**bioH, Pimeloyl-[acyl-carrier protein] methyl ester esterase, Proteus mirabilis**

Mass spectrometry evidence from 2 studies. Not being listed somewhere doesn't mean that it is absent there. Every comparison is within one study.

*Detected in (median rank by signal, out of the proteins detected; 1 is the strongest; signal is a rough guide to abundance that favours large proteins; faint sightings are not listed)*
- biofilm (Proteus mirabilis with Escherichia coli) | no. 1800 of 5300 (1 study)
- biofilm (Proteus mirabilis with Escherichia coli with Enterococcus faecalis) | no. 1900 of 5700 (1 study)
- biofilm (Proteus mirabilis with Enterococcus faecalis) | no. 1900 of 5000 (1 study)
- cultured cells | no. 1100 of 1700 (1 study)